# Drosophila melanogaster Transportin-1 (Tnpo)

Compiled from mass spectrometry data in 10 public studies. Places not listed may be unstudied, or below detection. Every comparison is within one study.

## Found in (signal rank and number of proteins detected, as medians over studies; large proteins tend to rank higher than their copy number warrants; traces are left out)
* S2R+ cells; no. 1200 of 4200 (1 study)
* testis; no. 1900 of 5700 (1 study)
* prepupa; no. 2100 of 6900 (1 study)
* head; no. 2700 of 5800 (2 studies, 2200 to 3100)
* larva; no. 3300 of 5100 (2 studies, 3200 to 3400)

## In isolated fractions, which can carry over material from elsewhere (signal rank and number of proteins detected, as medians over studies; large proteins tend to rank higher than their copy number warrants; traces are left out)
* S2 cells, lipid droplets; no. 710 of 4100 (1 study)

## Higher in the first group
* P. entomophila infection (6 h) vs uninfected — dissected guts of adult male Drosophila melanogaster — 1.6x (n=5)
* P. entomophila infection (16 h) vs uninfected — dissected guts of adult male Drosophila melanogaster — 1.8x (n=5)
* lgl mutant vs wild type, at 18 h — heads of adult Drosophila melanogaster — 2.2x (n=3)

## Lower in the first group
* POLγ exonuclease-deficient mtDNA mutator vs tamas wild-type control — fat body of third instar Drosophila melanogaster larvae — 1.6x (n=4)

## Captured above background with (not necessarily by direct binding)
* UV crosslinked vs non-crosslinked — oligo-dT polyA+ RNA pull-downs from Drosophila S2 cells — 34x (n=3)
* formaldehyde crosslinked vs non-crosslinked — oligo-dT polyA+ RNA pull-downs from Drosophila S2 cells — 5.9x (n=3)